**Xenopus tropicalis abracl, Costars family protein ABRACL**

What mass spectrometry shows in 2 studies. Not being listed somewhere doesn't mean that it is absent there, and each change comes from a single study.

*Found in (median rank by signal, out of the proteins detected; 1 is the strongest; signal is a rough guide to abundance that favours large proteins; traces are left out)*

  embryo  #1000 of 1900 (1 study)
  toe tip  #1400 of 2300 (1 study)
  back skin  #1400 of 2100 (1 study)